PGL4 – Probable 6-phosphogluconolactonase 4 in Arabidopsis thaliana [Q9FIN1]

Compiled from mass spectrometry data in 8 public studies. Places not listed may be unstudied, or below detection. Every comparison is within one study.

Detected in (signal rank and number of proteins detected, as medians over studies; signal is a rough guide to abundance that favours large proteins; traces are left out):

  root: #1800 of 7100 (4 studies, 500 to 2400)
  seed: #2900 of 7800 (1 study)
  seedling: #3100 of 5700 (2 studies, 2400 to 3800)

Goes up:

  Arabidopsis thaliana Col-0 plants; carbon starvation vs control with carbon: 6.4-fold (n=4)
  Arabidopsis thaliana Col-0 plants; nitrogen starvation vs control with nitrogen: 2.5-fold (n=4)
  Arabidopsis thaliana plants; carbon starvation vs control with carbon, in atg5 knockout: 6.2-fold (n=4)
  Arabidopsis thaliana plants; nitrogen starvation vs control with nitrogen, in atg5 knockout: 3.1-fold (n=4); this study has 4 more such comparisons

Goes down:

  roots of 11-day-old Arabidopsis thaliana seedlings; 10 mM KNO3 vs 1 mM KNO3, in anac mutant: 1.8-fold (n=3)
  whole seedlings of Arabidopsis thaliana Col-0 grown 3 days in the dark; 72 h white light vs 0 h (etiolated): 1.8-fold (n=3)
  whole seedlings of Arabidopsis thaliana Col-0 grown 3 days in the dark; 96 h white light vs 0 h (etiolated): 1.8-fold (n=3)